== SDHAF2-FLAG affinity purification from human HEK293T SDHAF2 knockout cells: low doxycycline induction versus uninduced ==

SDHAF2 is an assembly factor for mitochondrial complex II (succinate dehydrogenase). It helps attach the FAD cofactor covalently to the catalytic subunit SDHA. HEK293T cells lacking SDHAF2 were given a FLAG-tagged SDHAF2 under a doxycycline-inducible promoter and grown with a low dose of doxycycline. Proteins were extracted with digitonin, captured on anti-FLAG beads and eluted with FLAG peptide; the same procedure on uninduced cells serves as the background control.

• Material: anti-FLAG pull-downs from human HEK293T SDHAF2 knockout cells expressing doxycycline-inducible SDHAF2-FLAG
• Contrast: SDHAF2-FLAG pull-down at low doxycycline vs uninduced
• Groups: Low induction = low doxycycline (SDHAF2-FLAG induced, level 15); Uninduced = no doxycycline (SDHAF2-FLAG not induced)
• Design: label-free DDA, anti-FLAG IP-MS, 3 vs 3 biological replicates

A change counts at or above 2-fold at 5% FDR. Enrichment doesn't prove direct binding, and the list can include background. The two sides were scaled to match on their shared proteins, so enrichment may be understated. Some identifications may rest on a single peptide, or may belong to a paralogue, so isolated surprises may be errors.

Of 1442 proteins compared, 4 were enriched.

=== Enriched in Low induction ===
gene	protein	fold	replicates_agreeing
SDHA	Succinate dehydrogenase [ubiquinone] flavoprotein subunit, mitochondrial	7.7x	3/3
DLAT	Dihydrolipoyllysine-residue acetyltransferase component of pyruvate dehydrogenase complex, mitochondrial	2.8x	3/3
PHB2	Prohibitin-2	2.2x	3/3

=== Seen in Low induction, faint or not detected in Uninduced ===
symbol	protein	replicates_detected
SDHAF2	Succinate dehydrogenase assembly factor 2, mitochondrial	3/3

SDHA stands out as the most enriched co-purifying protein, which fits SDHAF2 binding the flavoprotein subunit during complex II assembly. The other enriched proteins, such as vimentin, histone H2A, prohibitin-2 and the pyruvate dehydrogenase subunit DLAT, are often picked up as nonspecific binders in affinity purifications. They should be read with caution rather than taken as established SDHAF2 partners.